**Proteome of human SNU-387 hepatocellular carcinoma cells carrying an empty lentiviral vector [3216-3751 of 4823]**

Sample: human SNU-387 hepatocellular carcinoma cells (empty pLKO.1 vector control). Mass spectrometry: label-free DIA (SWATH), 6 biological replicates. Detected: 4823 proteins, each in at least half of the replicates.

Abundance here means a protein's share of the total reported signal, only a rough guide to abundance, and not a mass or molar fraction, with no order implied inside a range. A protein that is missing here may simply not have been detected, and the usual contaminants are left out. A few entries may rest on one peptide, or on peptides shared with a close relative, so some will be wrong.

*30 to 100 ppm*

- AAGAB
- AARSD1
- ABCB6
- ABR
- ACSL5
- ACSS2
- ACTR10
- ADAM9
- AGA
- AGRN
- AK6
- AKAP11
- AKAP9
- ALG5
- ALG8
- ANKMY2
- ANO6
- AOX1
- APBB1IP
- APOO
- ARAP1
- ARFGEF2/ARFGEF1
- ARFIP2
- ARHGAP24
- ARHGAP29
- ARHGEF40
- ARID1A
- ARL8B
- ARMT1
- ARSA
- ASH2L
- ASMTL
- ATL2
- ATP6AP2
- ATPAF2
- B4GAT1
- BABAM2
- BAIAP2L1
- BAK1
- BAZ1B
- BCAR3
- BCLAF1
- BOD1L1
- BROX
- BTD
- BTN2A1
- C11orf98
- C1orf174
- CA2
- CALCOCO2
- CAMSAP2
- CAPN7
- CASP3
- CASP7
- CCDC80
- CCDC9B
- CCNK
- CDC123
- CDC16
- CDC20
- CDC23
- CDC27
- CDKN2AIP
- CELF1
- CENPF
- CEP41
- CEP43
- CEPT1
- CHKA
- CHST14
- CIAO1
- CIP2A
- CIRBP
- CLDND1
- CLIP2
- CLU
- CMTR1
- CNNM3
- CNOT11
- CNRIP1
- CNTNAP3
- COA3
- COA7
- COG2
- COPZ2
- COX16
- COX5B
- COX7A2
- COX7A2L
- CPM
- CPPED1
- CRAT
- CREG1
- CRNKL1
- CSNK1A1
- CSNK2B
- CSRP2
- CSTF2T
- CTDP1
- CTNNBL1
- CWC15
- CYB5B
- CYP1B1
- DBT
- DCTD
- DCTN6
- DDAH1
- DDI2
- DDX20
- DENR
- DESI2
- DHRS11
- DHRS4
- DHRS7
- DHX29
- DHX37
- DIABLO
- DIDO1
- DIS3L2
- DNAJC1
- DNAJC2
- DNM3
- DNPH1
- DPP9
- DRAP1
- DRG2
- DTX3L
- DYNLT1
- EDC3
- EDEM3
- EEF2K
- EFR3A
- EHHADH
- EIF2B4
- EIPR1
- ELAC2
- ELMOD2
- ELOVL1
- EMC3
- EMC6
- EML3
- EPN1
- EPS15L1
- EPS8L2
- ERI1
- ERI3
- ERLEC1
- EXOC2
- EXOC5
- EXTL2
- FADD
- FADS2
- FAF1
- FAHD1
- FAM91A1
- FARP1
- FBLN1
- FDXR
- FHIP2A
- FMR1
- FNBP1L
- FUCA2
- GABARAPL2
- GALE
- GALNT5
- GATAD2A
- GCC2
- GCNT1
- GIPC1
- GLIPR2
- GLYR1
- GNL1
- GNL2
- GNL3
- GNPDA2
- GPN1
- GPR89A/GPR89B
- GREM1
- GTF2B
- GTF2E1
- GTF2H2/GTF2H2C
- GTF3C5
- GTPBP1
- HAX1
- HDHD2
- HEATR1
- HEG1
- HELZ
- HMGA2
- HMOX2
- HSPBP1
- HTT
- IAH1
- IFNGR1
- IKBKG
- IMPACT
- INPP4A
- IRAK4
- ISCA2
- ISG15
- IST1
- ISY1
- ITGA1
- ITPK1
- IVNS1ABP
- JPT1
- JUND
- KAT7
- KBTBD2
- KCTD9
- KDSR
- KGD4
- KIF13A
- KIF23
- KIF27
- KIF2C
- KIN
- KYAT1
- L1RE1
- L2HGDH
- LACTB2
- LAMA3
- LAMTOR3
- LDAH
- LEMD3
- LGMN
- LIG1
- LLPH
- LPCAT1
- LRBA
- LRRC1
- LRRC8A
- LRSAM1
- LSG1
- LSM14B
- LYPLAL1
- M6PR
- MACROD1
- MAIP1
- MAN1B1
- MAP2K4
- MAP7D3
- MAPKAPK2
- MBD3
- MCRIP1
- MCU
- MDC1
- MDN1
- MELTF
- METTL14
- MFSD1
- MGAT1
- MGAT2
- MICOS13
- MMADHC
- MMGT1
- MOCS2
- MPC2
- MPP1
- MRI1
- MRPL21
- MRPL24
- MRPL45
- MRPL47
- MRPL48
- MRPL55
- MRPS27
- MRPS5
- MSMO1
- MT-ATP6
- MT-ND1
- MTCH2
- MTHFS
- MTMR1
- MVB12A
- MVD
- MXRA8
- MYBBP1A
- MYO1A
- NACC1
- NADK2
- NAGA
- NAPG
- NARS2
- NBAS
- NCK2
- NDC80
- NDUFA5
- NDUFB4
- NF1
- NFATC2IP
- NFIB/NFIC/NFIX
- NFIC
- NFKB1
- NFYC
- NME7
- NOA1
- NOL10
- NOP14
- NQO2
- NR2C2
- NUCKS1
- NUDCD2
- NUDT3
- OAS3
- OCRL
- OGFRL1
- OR56A4/OR56A3
- OS9
- OSBPL10
- OSGEP
- OTUD6B
- OVCA2
- P4HTM
- PAAF1
- PALM2AKAP2
- PARP4
- PARP9
- PCCB
- PDE12
- PDE4DIP
- PDS5A
- PDZD11
- PELO
- PEX3
- PFDN1
- PGRMC1
- PHACTR4
- PHC2
- PHF5A
- PIP4K2A
- PITHD1
- PITX2
- PLD3
- PLRG1
- PLSCR1
- PMVK
- PNMA2
- PNP
- POGLUT1
- POLR1C
- POLR1F
- POLR2L
- PPM1F
- PPOX
- PPP1R11
- PPP1R2
- PPP4R3B/PPP4R3A
- PPWD1
- PQBP1
- PRAG1
- PRCP
- PRKACB
- PRPF38A
- PRPS1
- PRSS23
- PRXL2A
- PRXL2B
- PSMG3
- PTCD3
- PUDP
- PWP2
- PYGM
- PYM1
- QRICH1
- RAB11FIP5
- RAB8B
- RAB9A
- RABEP1
- RABGGTB
- RABL3
- RAC3
- RAP2B
- RAVER1
- RBM4B/RBM4
- RDH14
- RELCH
- REPS1
- RETSAT
- RHOT2
- RIN1
- RIOK1
- RIOK3
- RNASEH2C
- RNGTT
- RPL36AL
- RPRD2
- RPS6KA1
- RPS6KA4
- RPS6KB2
- RRP1
- RRP15
- RRP1B
- RRP9
- RUNX1
- RWDD1
- SCAMP4
- SCLY
- SCO2
- SCRN2
- SDF2L1
- SEC23B
- SELENOH
- SEMA3B
- SEMA3C
- SERINC1
- SGPP1
- SGTA
- SGTB
- SH2D4A
- SH3BGRL
- SHOC2
- SIN3A
- SLC25A22
- SLC25A24
- SLC30A1
- SLC39A14
- SLTM
- SLX9
- SMAD2
- SMAD5
- SMAP1
- SMAP2
- SMARCC1
- SMARCE1
- SMC1B
- SMG1
- SMNDC1
- SMURF1
- SNRNP27
- SNX17
- SNX33
- SORBS3
- SP2
- SPDL1
- SPTLC2
- SREK1
- SRPK2
- SRRM1
- SRXN1
- STARD13
- STBD1
- STX18
- STX4
- STXBP1
- SUGP2
- SUMO1
- SUPT4H1
- SYMPK
- TACO1
- TAF15
- TAF4
- TAP1
- TBC1D10A
- TBC1D24
- TCAF1
- TCF25
- TEKT3
- TFAM
- TFB1M
- TFIP11
- TIMM23
- TIMP1
- TM9SF3
- TMBIM1
- TMEM230
- TMEM63A
- TMEM70
- TMEM87A
- TMEM9
- TMX2
- TNFRSF10B
- TNS2
- TOMM20
- TOP2B
- TPCN1
- TPD52L1
- TPMT
- TPST1
- TRAPPC12
- TRAPPC3
- TRIM21
- TRIM26
- TRIM47
- TRIO
- TRIR
- TRPV2
- TSNAX
- TST
- TTC27
- TTC38
- TTK
- TUFT1
- TUT4
- UBA7
- UBE2T
- UBE4B
- UBR1
- UBR7
- UCK2
- UNC13D
- UPP1
- UQCC1
- UQCRQ
- USP11
- USP13
- USP15
- USP19
- UXT
- VAV2
- VPS13A
- VPS26B
- VRK1
- WASHC3
- WDR13
- WDR18
- WDR3
- WDR4
- WDR43
- WDR44
- WDR45B
- WDR48
- WDR5
- XIAP
- XPO4
- XRCC1
- XRCC4
- YARS2
- YIPF4
- YTHDF1
- ZC3HAV1L
- ZFP36L1
- ZMPSTE24
- ZNF622
- ZRSR2
- ZWILCH